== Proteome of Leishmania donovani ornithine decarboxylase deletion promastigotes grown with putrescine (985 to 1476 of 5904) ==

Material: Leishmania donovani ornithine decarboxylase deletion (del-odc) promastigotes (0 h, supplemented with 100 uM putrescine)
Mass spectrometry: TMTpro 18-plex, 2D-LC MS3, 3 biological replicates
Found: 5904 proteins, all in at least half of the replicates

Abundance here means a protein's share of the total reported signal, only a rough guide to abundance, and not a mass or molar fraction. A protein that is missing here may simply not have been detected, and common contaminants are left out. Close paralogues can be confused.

gene	name	share (%)
LDBPK_321570	ATP-dependent zinc metallopeptidase, putative	0.019
LDBPK_282780	Splicing factor 3B subunit 1, putative	0.019
LDBPK_262510	Uncharacterized protein	0.019
LDBPK_366420	RanBD1 domain-containing protein	0.019
LDBPK_321830	Uncharacterized protein	0.019
LDBPK_040030	cAMP-specific phosphodiesterase, putative	0.019
LDBPK_271630	Uncharacterized protein	0.019
LDBPK_211420	Ribosomal protein L1p/L10e family protein	0.019
LDBPK_340910	60S ribosomal protein L13a, putative	0.019
LDBPK_323460	Glucosamine-6-phosphate isomerase	0.019
LDBPK_320550	Profilin	0.019
LDBPK_161230	Coatomer subunit delta	0.019
LDBPK_190080	Uncharacterized protein	0.019
LDBPK_030130	Uncharacterized protein	0.019
LDBPK_221110	Ribonucleoside-diphosphate reductase small chain, putative	0.019
LDBPK_270040	CAAX prenyl protease	0.019
LDBPK_230790	BING4CT domain-containing protein	0.019
LDBPK_030030	D-3-phosphoglycerate dehydrogenase-like protein	0.019
LDBPK_354120	EF-hand domain-containing protein	0.019
LDBPK_061220	Protein kinase, putative	0.019
LDBPK_090230	Uncharacterized protein	0.019
LDBPK_292610	Vesicle-fusing ATPase	0.019
LDBPK_211150	tRNA_edit domain-containing protein	0.019
LDBPK_260330	IU_nuc_hydro domain-containing protein	0.019
LDBPK_201790	Uncharacterized protein	0.019
LDBPK_260970	MRH domain-containing protein	0.019
LDBPK_141140	Protein kinase, putative	0.019
LDBPK_272090	Guanine nucleotide-binding protein subunit beta-like protein	0.019
LDBPK_332700	Aminopeptidase, putative	0.019
LDBPK_120300	NOT2_3_5 domain-containing protein	0.019
LDBPK_010500	Beta_elim_lyase domain-containing protein	0.019
LDBPK_211320	Cell division protein kinase 2	0.019
LDBPK_350970	PSP1 C-terminal domain-containing protein	0.019
LDBPK_301440	N-acyl-L-amino acid amidohydrolase, putative	0.019
LDBPK_211880	Uncharacterized protein	0.018
LDBPK_291120	Uncharacterized protein	0.018
LDBPK_331690	Short chain dehydrogenase family protein	0.018
LDBPK_300600	Uncharacterized protein	0.018
LDBPK_130570	Peptidase_M24 domain-containing protein	0.018
LDBPK_110400	Tubulin-tyrsoine ligase-like protein	0.018
LDBPK_353930	Calmodulin-like protein	0.018
LDBPK_091600	Uncharacterized protein	0.018
LDBPK_262430	Uncharacterized protein	0.018
LDBPK_354870	BRCA1 C Terminus (BRCT) domain containing protein, putative	0.018
LDBPK_231400	Coronin	0.018
LDBPK_362640	Nuclear pore protein	0.018
LDBPK_060580	Deoxyuridine triphosphatase, putative	0.018
LDBPK_211670	2-oxoisovalerate dehydrogenase subunit alpha	0.018
LDBPK_080520	Ribose-phosphate pyrophosphokinase, putative	0.018
LDBPK_292940	RRM domain-containing protein	0.018
LDBPK_270430	Ribokinase	0.018
LDBPK_180780	DNA-directed RNA polymerases II, putative	0.018
LDBPK_262350	60S ribosomal protein L35, putative	0.018
LDBPK_281540	DNA polymerase kappa	0.018
LDBPK_120350	3'-nucleotidase/nuclease, putative	0.018
LDBPK_343500	Uncharacterized protein	0.018
LDBPK_240120	Guanine nucleotide-binding protein beta subunit-like protein	0.018
LDBPK_101370	Uncharacterized protein	0.018
LDBPK_261290	Uncharacterized protein	0.018
LDBPK_111050	Pretranslocation protein, alpha subunit, putative	0.018
LDBPK_191280	PHB domain-containing protein	0.018
LDBPK_312230	ARM-like helical domain-containing protein	0.018
LDBPK_271220	Uncharacterized protein	0.018
LDBPK_363970	Uncharacterized protein	0.018
LDBPK_320240	Dynein light chain	0.018
LDBPK_323070	Uncharacterized protein	0.018
LDBPK_210440	DUF667 domain-containing protein	0.018
LDBPK_343670	Small nuclear ribonucleoprotein Sm D3	0.018
LDBPK_282350	Mannosyl-oligosaccharide glucosidase	0.018
LDBPK_100150	Nucleoside phosphatase, putative	0.018
LDBPK_321940	Chaperonin HSP60, mitochondrial, putative	0.018
LDBPK_190330	Uncharacterized protein	0.018
LDBPK_131330	Tcp10_C domain-containing protein	0.018
LDBPK_190920	Peptidylprolyl isomerase	0.018
LDBPK_050180	Dihydrolipoamide acetyltransferase component of pyruvate dehydrogenase complex	0.018
LDBPK_292650	SAM_MT_RSMB_NOP domain-containing protein	0.018
LDBPK_322350	Small nuclear ribonucleoprotein component-like protein	0.018
LDBPK_355000	C3H1-type domain-containing protein	0.018
LDBPK_322020	Uncharacterized protein	0.018
LDBPK_100760	Amino acid transporter, putative	0.018
LDBPK_362010	Uncharacterized protein	0.017
LDBPK_342780	EF-hand domain-containing protein	0.017
LDBPK_362400	Uncharacterized protein	0.017
LDBPK_332870	MRB1-associated protein	0.017
LDBPK_352320	ATP-dependent RNA helicase-like protein	0.017
LDBPK_150050	NADH-cytochrome b5 reductase	0.017
LDBPK_342810	DM10 domain-containing protein	0.017
LDBPK_290230	Protein transport protein Sec24A, putative	0.017
LDBPK_340790	Uncharacterized protein	0.017
LDBPK_354370	Hypothetical_protein_conserved	0.017
LDBPK_290090	Ras-like small GTPases, putative	0.017
LDBPK_313300	Protein kinase, putative	0.017
LDBPK_312980	Aldehyde reductase, putative	0.017
LDBPK_353670	Iron-sulfur cluster assembly protein, putative	0.017
LDBPK_332400	Uncharacterized protein	0.017
LDBPK_220080	Uncharacterized protein	0.017
LDBPK_300170	2-hydroxy-3-oxopropionate reductase, putative	0.017
LDBPK_281020	Archaic translocase outer mitochondrial membrane 46 kDa subunit	0.017
LDBPK_354770	MCAK-like kinesin, putative	0.017
LDBPK_354030	4E-interacting protein, putative	0.017
LDBPK_343750	Non-specific serine/threonine protein kinase	0.017
LDBPK_180220	RNA-binding protein, putative	0.017
LDBPK_321130	Small nuclear ribonucleoprotein, putative	0.017
LDBPK_160450	Fucose kinase, putative	0.017
LDBPK_252300	Uncharacterized protein	0.017
LDBPK_180890	Rab7 GTP binding protein, putative	0.017
LDBPK_353130	Glycerol kinase	0.017
LDBPK_310980	Uncharacterized protein	0.017
LDBPK_332950	Transcription elongation factor-like protein	0.017
LDBPK_260040	Glycine cleavage system P protein	0.017
LDBPK_251380	Protein transport protein Sec24C, putative	0.017
LDBPK_303120	Homoserine kinase, putative	0.017
LDBPK_071320	Peptide-methionine (S)-S-oxide reductase	0.017
LDBPK_140670	Elongation of fatty acids protein	0.017
LDBPK_320400	Proteasome regulatory non-ATP-ase subunit 8, putative	0.017
LDBPK_131580	AAA domain-containing protein	0.017
LDBPK_343160	Glucose-6-phosphate 1-epimerase	0.017
LDBPK_322790	SpoU_methylase domain-containing protein	0.017
LDBPK_312720	Acetoin dehydrogenase e3 component-like protein	0.017
LDBPK_271370	Proteasome regulatory non-ATP-ase subunit 3, putative	0.017
LDBPK_240650	Kinesin-like protein	0.017
LDBPK_150820	Uncharacterized protein	0.017
LDBPK_130260	N-acetyltransferase subunit ARD1, putative	0.017
LDBPK_040810	BRCT domain-containing protein	0.017
LDBPK_231000	Na/H antiporter-like protein	0.017
LDBPK_341960	Thioredoxin domain-containing protein	0.017
LDBPK_140500	Amastin surface glycofamily protein	0.017
LDBPK_250680	Epsin, putative	0.017
LDBPK_323040	Uncharacterized protein	0.016
LDBPK_140700	Elongation of fatty acids protein	0.016
LDBPK_161700	Eukaryotic translation initiation factor 4 gamma, putative	0.016
LDBPK_250440	Guanine nucleotide-binding protein subunit beta-like protein	0.016
LDBPK_340210	Uncharacterized protein	0.016
LDBPK_360240	Dolichol-phosphate mannosyltransferase subunit 1	0.016
LDBPK_250540	ATP-binding cassette protein subfamily B, member 1, putative	0.016
LDBPK_360610	Uncharacterized protein	0.016
LDBPK_344180	Cell differentiation protein-like protein	0.016
LDBPK_161430	Amidase domain-containing protein	0.016
LDBPK_250170	Cleavage and polyadenylation specificity factor subunit 2	0.016
LDBPK_321420	RNA guanylyltransferase, putative	0.016
LDBPK_292300	Membrane-associated protein	0.016
LDBPK_310100	Uncharacterized protein	0.016
LDBPK_342870	Uncharacterized protein	0.016
LDBPK_282000	Bms1-type G domain-containing protein	0.016
LDBPK_221220	Intraflagellar transport protein-like protein	0.016
LDBPK_340500	Calcium channel protein, putative	0.016
LDBPK_292420	Enoyl-CoA hydratase/isomerase-like protein	0.016
LDBPK_040230	GRAM domain-containing protein	0.016
LDBPK_100200	Mitogen-activated protein kinase, putative	0.016
LDBPK_060270	Uncharacterized protein	0.016
LDBPK_271530	Uncharacterized protein	0.016
LDBPK_210670	RNA helicase, putative	0.016
LDBPK_071150	RNA binding protein-like protein	0.016
LDBPK_333390	H1 histone-like protein	0.016
LDBPK_365360	Uncharacterized protein	0.016
LDBPK_070350	Serine/threonine-protein phosphatase 2A activator	0.016
LDBPK_301680	CRAL-TRIO domain-containing protein	0.016
LDBPK_141030	Phosphoribulokinase/uridine kinase domain-containing protein	0.016
LDBPK_260200	NAD-dependent protein deacetylase	0.016
LDBPK_353560	Structural maintenance of chromosomes protein	0.016
LDBPK_150950	ATP-binding cassette protein subfamily G, member 4, putative	0.016
LDBPK_160170	50S ribosomal protein L17, putative	0.016
LDBPK_303440	CAS/CSE/importin domain protein, putative	0.016
LDBPK_110580	Tetratricopeptide repeat (TPR) protein	0.016
LDBPK_180280	Uncharacterized protein	0.016
LDBPK_312000	Tryparedoxin-like protein	0.016
LDBPK_331410	Cysteine conjugate beta-lyase, aminotransferase-like protein	0.016
LDBPK_051190	Prefoldin subunit, putative	0.016
LDBPK_363430	60S ribosomal protein L22, putative	0.016
LDBPK_321910	Superoxide dismutase	0.016
LDBPK_330630	BRE1 E3 ubiquitin ligase family protein	0.016
LDBPK_361460	Cilia- and flagella-associated protein 36	0.016
LDBPK_291510	RNA binding protein, putative	0.016
LDBPK_343900	Casc1_N domain-containing protein	0.016
LDBPK_100840	DFRP_C domain-containing protein	0.016
LDBPK_013360	zf-C6H2 domain-containing protein	0.016
LDBPK_323770	Uncharacterized protein	0.016
LDBPK_231430	Membrane-bound acid phosphatase 2	0.016
LDBPK_310060	Peptidyl-prolyl cis-trans isomerase	0.016
LDBPK_171120	Glycosyltransferase (GlcNAc) family protein	0.016
LDBPK_150430	60S acidic ribosomal protein, putative	0.016
LDBPK_221280	Peptidylprolyl isomerase	0.016
LDBPK_230850	PriCT_2 domain-containing protein	0.016
LDBPK_352380	Uncharacterized protein	0.016
LDBPK_231860	GAF domain-containing protein	0.016
LDBPK_360560	Protein phosphatase 2C-like protein	0.016
LDBPK_301030	p22 protein, putative	0.016
LDBPK_110830	Uncharacterized protein	0.016
LDBPK_140580	Guanine nucleotide-binding protein subunit beta-like protein	0.016
LDBPK_354490	Mitochondrial phosphate transporter, putative	0.016
LDBPK_231190	Uncharacterized protein	0.016
LDBPK_120880	SET domain-containing protein	0.016
LDBPK_080210	Endo/exonuclease/phosphatase domain-containing protein	0.016
LDBPK_241240	Translation factor sui1, putative	0.016
LDBPK_151050	Succinate dehydrogenase, putative	0.016
LDBPK_281460	Haloacid dehalogenase-like hydrolase-like protein	0.016
LDBPK_141530	WD domain, G-beta repeat family protein	0.016
LDBPK_050460	Nucleolar GTP-binding protein 2	0.015
LDBPK_110900	60S ribosomal protein L24, putative	0.015
LDBPK_364540	C2 domain family protein	0.015
LDBPK_331780	Cysteine desulfurase	0.015
LDBPK_330870	2,4-dienoyl-coa reductase fadh1, putative	0.015
LDBPK_283040	Heat shock protein 70, putative	0.015
LDBPK_250420	SUI1 domain-containing protein	0.015
LDBPK_301510	Kinesin, putative	0.015
LDBPK_190630	Histone H3 variant, putative	0.015
LDBPK_060910	Acyl-coenzyme a dehydrogenase, putative	0.015
LDBPK_190790	Signal recognition particle subunit SRP72	0.015
LDBPK_040940	Chaperone protein DNAj, putative	0.015
LDBPK_350130	ADP-ribosylation factor, putative	0.015
LDBPK_240180	Uncharacterized protein	0.015
LDBPK_190290	RNA binding protein, putative	0.015
LDBPK_331800	Transcription activator	0.015
LDBPK_050490	Uncharacterized protein	0.015
LDBPK_353420	Uncharacterized protein	0.015
LDBPK_140350	Threonine synthase, putative	0.015
LDBPK_280470	Rrp44p homologue, putative	0.015
LDBPK_101180	Uncharacterized protein	0.015
LDBPK_292550	Phosphodiesterase	0.015
LDBPK_190100	Clathrin light chain	0.015
LDBPK_280290	Uncharacterized protein	0.015
LDBPK_302910	Uncharacterized protein	0.015
LDBPK_365370	VHS domain-containing protein	0.015
LDBPK_171320	Histone H2B	0.015
LDBPK_010670	Mitochondrial processing peptide beta subunit, putative	0.015
LDBPK_290710	RNA-binding protein, putative	0.015
LDBPK_181640	Uncharacterized protein	0.015
LDBPK_363730	Signal recognition particle receptor like protein, putative	0.015
LDBPK_242250	GP-PDE domain-containing protein	0.015
LDBPK_282930	Uncharacterized protein	0.015
LDBPK_030880	Peter pan protein, putative	0.015
LDBPK_292870	Uncharacterized protein	0.015
LDBPK_231730	Adenylate kinase	0.015
LDBPK_130950	Uncharacterized protein	0.015
LDBPK_010640	EF-hand domain-containing protein	0.015
LDBPK_080480	Small ubiquitin protein, putative	0.015
LDBPK_291600	Nodulin-like domain-containing protein	0.015
LDBPK_221470	ASH domain-containing protein	0.015
LDBPK_131510	Uncharacterized protein	0.015
LDBPK_030550	Quinone oxidoreductase, putative	0.015
LDBPK_030180	U2 splicing auxiliary factor, putative	0.015
LDBPK_110930	Uncharacterized protein	0.015
LDBPK_364730	60S ribosomal protein L18, putative	0.015
LDBPK_281700	Hydrolase, alpha/beta fold family, putative	0.015
LDBPK_271750	Paraflagellar rod protein-like protein	0.015
LDBPK_262380	Sec1 family transport protein, putative	0.015
LDBPK_331260	AAA domain-containing protein	0.015
LDBPK_260650	DUF2012 domain-containing protein	0.015
LDBPK_354460	TAX-1	0.015
LDBPK_292910	Inosine-adenosine-guanosine-nucleoside hydrolase, putative	0.015
LDBPK_300900	Uncharacterized protein	0.015
LDBPK_367250	Uncharacterized protein	0.015
LDBPK_130530	Importin N-terminal domain-containing protein	0.014
LDBPK_282310	Methyltransf_25 domain-containing protein	0.014
LDBPK_363780	EF-hand domain-containing protein	0.014
LDBPK_261100	Axonemal dynein light chain, putative	0.014
LDBPK_190700	Kinesin, putative	0.014
LDBPK_170460	Uncharacterized protein	0.014
LDBPK_210830	Uncharacterized protein	0.014
LDBPK_350190	FCP1 homology domain-containing protein	0.014
LDBPK_353940	Uncharacterized protein	0.014
LDBPK_020070	Uncharacterized protein	0.014
LDBPK_271920	GMP_PDE_delta domain-containing protein	0.014
LDBPK_341260	Uncharacterized protein	0.014
LDBPK_365630	Phosphoribosylpyrophosphate synthetase, putative	0.014
LDBPK_181100	Phosphodiesterase	0.014
LDBPK_362850	Mitochondrial ATP-dependent zinc metallopeptidase, putative	0.014
LDBPK_230040	Beta propeller protein, putative	0.014
LDBPK_340700	Uncharacterized protein	0.014
LDBPK_280140	Pantothenate kinase subunit, putative	0.014
LDBPK_200280	Midasin	0.014
LDBPK_170310	Uncharacterized protein	0.014
LDBPK_321010	Ubiquitin-conjugating enzyme protein, putative	0.014
LDBPK_230520	Uncharacterized protein	0.014
LDBPK_361960	CBF/Mak21 family protein	0.014
LDBPK_323500	Chaperone protein DNAj, putative	0.014
LDBPK_260430	Uncharacterized protein	0.014
LDBPK_101380	Uncharacterized protein	0.014
LDBPK_110890	Leucine Rich repeat family protein	0.014
LDBPK_333250	Holliday-junction resolvase-like of SPT6/SH2 domain containing protein	0.014
LDBPK_080960	Cathepsin L-like protease	0.014
LDBPK_260910	J domain-containing protein	0.014
LDBPK_281490	Haloacid dehalogenase-like hydrolase-like protein	0.014
LDBPK_151030	Ubiquitin-like modifier-activating enzyme 5	0.014
LDBPK_313290	Cilia- and flagella-associated protein 43	0.014
LDBPK_210590	Tetratricopeptide repeat family protein	0.014
LDBPK_271520	Eukaryotic translation initiation factor eIF-4E, putative	0.014
LDBPK_041000	Uncharacterized protein	0.014
LDBPK_140280	CCHC-type domain-containing protein	0.014
LDBPK_310530	J domain-containing protein	0.014
LDBPK_170520	Uncharacterized protein	0.014
LDBPK_151310	DNA topoisomerase 2	0.014
LDBPK_120720	PDZ domain-containing protein	0.014
LDBPK_361930	ATP-dependent RNA helicase eIF4A	0.014
LDBPK_091280	AAA family ATPase, putative	0.014
LDBPK_363620	NIPSNAP domain-containing protein	0.014
LDBPK_362280	COP-coated vesicle membrane protein erv25, putative	0.014
LDBPK_366680	Ribosome biogenesis protein NSA2 homolog	0.014
LDBPK_260190	Protein pelota homolog	0.014
LDBPK_367120	Uncharacterized protein	0.014
LDBPK_241080	AKAP7_NLS domain-containing protein	0.014
LDBPK_130890	Uncharacterized protein	0.014
LDBPK_363520	Bromo domain-containing protein	0.014
LDBPK_191270	PHB domain-containing protein	0.014
LDBPK_350050	2-oxoisovalerate dehydrogenase beta subunit, mitochondrial, putative	0.014
LDBPK_302380	ADP-ribosylation factor-like protein	0.014
LDBPK_331660	Ribulose-phosphate 3-epimerase	0.014
LDBPK_300810	Hypothetical_protein_conserved	0.014
LDBPK_110520	Nucleobase transporter	0.014
LDBPK_341590	Uncharacterized protein	0.014
LDBPK_311130	N-acyl-L-amino acid amidohydrolase, putative	0.014
LDBPK_070780	Topoisomerase-related function protein-like protein	0.014
LDBPK_281150	Uncharacterized protein	0.014
LDBPK_363220	Fibrillarin	0.014
LDBPK_050200	G domain-containing protein	0.014
LDBPK_211300	40S ribosomal protein S23, putative	0.014
LDBPK_352450	WD domain, G-beta repeat family protein	0.014
LDBPK_343960	ER membrane protein complex subunit 1	0.014
LDBPK_281040	Uncharacterized protein	0.014
LDBPK_331790	DNA polymerase	0.014
LDBPK_261970	Electon transport protein SCO1/SCO2, putative	0.014
LDBPK_090890	Uncharacterized protein	0.014
LDBPK_261280	Uncharacterized protein	0.014
LDBPK_342630	Signal recognition particle subunit SRP68	0.014
LDBPK_171380	Uncharacterized protein	0.014
LDBPK_280770	Sas10 domain-containing protein	0.014
LDBPK_331850	Macrophage migration inhibitory factor-like protein	0.014
LDBPK_320220	Rtt106 domain-containing protein	0.014
LDBPK_080330	Mitochondrial associated ribonuclease, putative	0.013
LDBPK_300540	N-acetyltransferase B complex (NatB) non catalytic subunit family protein	0.013
LDBPK_030560	Uncharacterized protein	0.013
LDBPK_340150	Malate dehydrogenase	0.013
LDBPK_292570	60S ribosomal protein L13, putative	0.013
LDBPK_220880	Small nuclear ribonucleoprotein, putative	0.013
LDBPK_170760	Uncharacterized protein	0.013
LDBPK_362810	Uncharacterized protein	0.013
LDBPK_311600	Cytochrome c oxidase VIII (COX VIII), putative	0.013
LDBPK_313160	Uncharacterized protein	0.013
LDBPK_354060	Protein kinase A catalytic subunit isoform 1	0.013
LDBPK_323410	Uncharacterized protein	0.013
LDBPK_250990	Tubulin gamma chain	0.013
LDBPK_353210	Riboflavin kinase	0.013
LDBPK_070460	Leucine-rich repeat-containing protein 51	0.013
LDBPK_041040	Acyltransferase-like protein, copy 1	0.013
LDBPK_070660	Electron transfer flavoprotein-ubiquinone oxidoreductase	0.013
LDBPK_262730	6-phosphogluconolactonase	0.013
LDBPK_150080	Uncharacterized protein	0.013
LDBPK_352150	Vesicle-associated membrane protein, putative	0.013
LDBPK_040070	DNA topoisomerase type IB small subunit	0.013
LDBPK_303460	Guanine nucleotide-binding protein subunit beta-like protein	0.013
LDBPK_292660	Uncharacterized protein	0.013
LDBPK_251240	WD domain, G-beta repeat family protein	0.013
LDBPK_161640	DNA polymerase	0.013
LDBPK_030600	MP99, putative	0.013
LDBPK_231720	Inositol hexakisphosphate family protein	0.013
LDBPK_290750	Elongation factor Ts, mitochondrial	0.013
LDBPK_312710	2-oxoglutarate dehydrogenase, e3 component, lipoamidedehydrogenase-like protein	0.013
LDBPK_210560	Uncharacterized protein	0.013
LDBPK_331480	Uncharacterized protein	0.013
LDBPK_340430	Uncharacterized protein	0.013
LDBPK_323060	Ubiquitin hydrolase, putative	0.013
LDBPK_160270	AB hydrolase-1 domain-containing protein	0.013
LDBPK_191580	Guanine nucleotide-binding protein subunit beta-like protein	0.013
LDBPK_060990	Cell cycle associated protein MOB1, putative	0.013
LDBPK_201670	Uncharacterized protein	0.013
LDBPK_170390	Uncharacterized protein	0.013
LDBPK_292470	Aspartyl aminopeptidase, putative	0.013
LDBPK_211480	Guanine nucleotide-binding protein subunit beta-like protein	0.013
LDBPK_311970	Dihydrouridine synthase (Dus), putative	0.013
LDBPK_332020	CAF1C_H4-bd domain-containing protein	0.013
LDBPK_330700	Uncharacterized protein	0.013
LDBPK_352520	Ribosome biogenesis protein NOP53	0.013
LDBPK_100750	RNA binding protein, putative	0.013
LDBPK_301970	C2H2 type zinc-finger (2 copies), putative	0.013
LDBPK_354700	J domain-containing protein	0.013
LDBPK_323140	ATP binding protein-like protein	0.013
LDBPK_070140	Bms1-type G domain-containing protein	0.013
LDBPK_050060	Major vault protein, putative	0.013
LDBPK_281470	Haloacid dehalogenase-like hydrolase-like protein	0.013
LDBPK_366580	Serine/threonine-protein kinase TOR	0.013
LDBPK_281330	FHA domain-containing protein	0.013
LDBPK_212030	Uncharacterized protein	0.013
LDBPK_210660	Uncharacterized protein	0.013
LDBPK_354340	Uncharacterized protein	0.013
LDBPK_354990	Uncharacterized protein	0.013
LDBPK_131340	Uncharacterized protein	0.013
LDBPK_050030	Ras-like small GTPases, putative	0.013
LDBPK_361240	Uncharacterized protein	0.013
LDBPK_131350	Kinesin-like protein	0.013
LDBPK_010610	RNA ligase (ATP)	0.013
LDBPK_060670	Lanosterol synthase, putative	0.013
LDBPK_361120	DDT domain-containing protein	0.013
LDBPK_281050	40S ribosomal protein S14	0.013
LDBPK_040630	Uncharacterized protein	0.013
LDBPK_261250	J domain-containing protein	0.013
LDBPK_081030	Putative DUF1126 repeat-containing protein	0.013
LDBPK_211280	Kinesin, putative	0.013
LDBPK_090790	E3 ubiquitin-protein ligase	0.013
LDBPK_366130	Paraflagellar rod component	0.013
LDBPK_252060	Uncharacterized protein	0.013
LDBPK_360490	Vacuolar protein sorting-associated protein, putative	0.013
LDBPK_353990	Uncharacterized protein	0.013
LDBPK_161650	Guanine nucleotide-binding protein subunit beta-like protein	0.013
LDBPK_060950	Uncharacterized protein	0.013
LDBPK_290180	Uncharacterized protein	0.013
LDBPK_352600	Cytochrome P450 reductase, putative	0.013
LDBPK_303010	Uncharacterized protein	0.013
LDBPK_366190	Uncharacterized protein	0.012
LDBPK_313070	Serine/threonine-protein kinase, putative	0.012
LDBPK_171260	UDP-sugar pyrophosphorylase	0.012
LDBPK_210530	Vacuolar protein sorting-associated protein 35	0.012
LDBPK_210060	Uncharacterized protein	0.012
LDBPK_020630	Nop14-like family, putative	0.012
LDBPK_240290	E3 ubiquitin-protein ligase listerin	0.012
LDBPK_280560	RAD50 DNA repair-like protein	0.012
LDBPK_350710	Vacuolar ATP synthase subunit d, putative	0.012
LDBPK_251140	DNAj-like protein	0.012
LDBPK_190070	J domain-containing protein	0.012
LDBPK_044310	Uncharacterized protein	0.012
LDBPK_363440	ECH_2 domain-containing protein	0.012
LDBPK_251470	Uncharacterized protein	0.012
LDBPK_270110	Uncharacterized protein	0.012
LDBPK_240440	Hypothetical predicted transmembrane protein	0.012
LDBPK_360510	Uncharacterized protein	0.012
LDBPK_330280	RNA binding protein rggm, putative	0.012
LDBPK_261180	J domain-containing protein	0.012
LDBPK_160890	Uncharacterized protein	0.012
LDBPK_342060	G-actin binding protein, putative	0.012
LDBPK_302590	Formate--tetrahydrofolate ligase	0.012
LDBPK_362860	Importin N-terminal domain-containing protein	0.012
LDBPK_362890	Acetyltransferase-like protein	0.012
LDBPK_241850	Fatty acid transporter protein-like protein	0.012
LDBPK_355260	p21 antigen protein	0.012
LDBPK_140980	Mitochondrial DNA polymerase I protein C, putative	0.012
LDBPK_160090	DUF4110 domain-containing protein	0.012
LDBPK_363570	Short chain dehydrogenase-like protein	0.012
LDBPK_351440	60S ribosomal protein L2, putative	0.012
LDBPK_240140	Glycosomal membrane like protein	0.012
LDBPK_291730	Transmembrane 9 superfamily member	0.012
LDBPK_061330	Coproporphyrinogen oxidase	0.012
LDBPK_320600	RNA helicase	0.012
LDBPK_251730	Uncharacterized protein	0.012
LDBPK_281860	SAM_MT_RSMB_NOP domain-containing protein	0.012
LDBPK_221340	Serine-threonin protein phosphatase, putative	0.012
LDBPK_260830	Uncharacterized protein	0.012
LDBPK_351840	COP-coated vesicle membrane protein gp25L, putative	0.012
LDBPK_100830	Guanine nucleotide-binding protein subunit beta-like protein	0.012
LDBPK_291990	Uncharacterized protein	0.012
LDBPK_100550	Uncharacterized protein	0.012
LDBPK_050080	Uncharacterized protein	0.012
LDBPK_364260	Uncharacterized protein	0.012
LDBPK_310750	Major Facilitator Superfamily protein	0.012
LDBPK_120661	Uncharacterized protein	0.012
LDBPK_341170	Dihydroxyacetonephosphate acyltransferase	0.012
LDBPK_090610	Uncharacterized protein	0.012
LDBPK_261010	Uncharacterized protein	0.012
LDBPK_160950	Dynein light chain	0.012
LDBPK_311690	Uncharacterized protein	0.012
LDBPK_262690	BRCT domain-containing protein	0.012
LDBPK_181120	Methyltransferase, putative	0.012
LDBPK_310780	Uncharacterized protein	0.012
LDBPK_353300	Replication factor C, subunit 3, putative	0.012
LDBPK_321660	Mannose-6-phosphate isomerase	0.012
LDBPK_364240	Tetratricopeptide SHNi-TPR domain-containing protein	0.012
LDBPK_041210	tRNA nucleotidyltransferase, putative	0.012
LDBPK_231290	Uncharacterized protein	0.012
LDBPK_070810	Importin N-terminal domain-containing protein	0.012
LDBPK_071330	Chorein N-terminal domain-containing protein	0.012
LDBPK_100370	Folate/biopterin transporter, putative	0.012
LDBPK_331200	DUF7497 domain-containing protein	0.012
LDBPK_050680	Sre-2/carboxylate carrier-like protein	0.012
LDBPK_250630	DNA-directed RNA polymerase subunit beta	0.012
LDBPK_120800	Uncharacterized protein	0.012
LDBPK_261520	Glutaredoxin domain-containing protein	0.012
LDBPK_340320	WD domain, G-beta repeat, putative	0.012
LDBPK_351810	Uncharacterized protein	0.012
LDBPK_350920	Uncharacterized protein	0.012
LDBPK_170240	Uncharacterized protein	0.012
LDBPK_180550	Hypothetical_protein_conserved	0.012
LDBPK_343340	Uncharacterized protein	0.012
LDBPK_221260	Centrin, putative	0.012
LDBPK_312910	Smr domain-containing protein	0.012
LDBPK_301660	ER membrane protein complex subunit 4	0.012
LDBPK_340560	Gamma-soluble NSF attachment protein	0.012
LDBPK_220730	IQ motif and ubiquitin-like domain-containing protein	0.012
LDBPK_321930	Rab11B GTPase, putative	0.012
LDBPK_332650	UDP-N-acetylglucosamine pyrophosphorylase, putative	0.012
LDBPK_241840	Inhibitor of cysteine peptidase	0.011
LDBPK_251900	Uncharacterized protein	0.011
LDBPK_220007	Transcription factor-like protein	0.011
LDBPK_261200	Uncharacterized protein	0.011
LDBPK_301610	Transmembrane protein	0.011